**AB hydrolase-1 domain-containing protein (CHLRE_12g540550v5) in Chlamydomonas reinhardtii**

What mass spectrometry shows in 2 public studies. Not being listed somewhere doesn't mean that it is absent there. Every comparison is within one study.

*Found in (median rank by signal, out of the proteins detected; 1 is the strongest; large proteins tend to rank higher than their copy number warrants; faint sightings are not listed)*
  cultured cells; no. 2800 of 7100 (1 study)

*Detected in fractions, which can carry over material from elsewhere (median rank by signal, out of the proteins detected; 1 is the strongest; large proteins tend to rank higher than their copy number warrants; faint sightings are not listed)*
  cultured cells, lipid droplets; no. 4 of 390 (1 study)

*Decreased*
  abhd1-1 knockout vs wild type [lipid droplets isolated from nitrogen-starved Chlamydomonas reinhardtii CC4533 cells]: 81x (n=3)
  abhd1-2 knockout vs wild type [lipid droplets isolated from nitrogen-starved Chlamydomonas reinhardtii CC4533 cells]: 51x (n=3)